Title: Haloferax volcanii rpl24, 50S ribosomal protein L24

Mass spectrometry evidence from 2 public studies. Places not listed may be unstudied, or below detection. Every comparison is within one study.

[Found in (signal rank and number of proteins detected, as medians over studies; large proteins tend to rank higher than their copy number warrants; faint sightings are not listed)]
* cultured cells: no. 23 of 2200 (1 study)

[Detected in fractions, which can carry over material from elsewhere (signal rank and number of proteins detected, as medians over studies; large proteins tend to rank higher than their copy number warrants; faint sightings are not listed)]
* cultured cells, membranes: no. 23 of 2200 (1 study)
* cultured cells, soluble fraction: no. 56 of 2200 (1 study)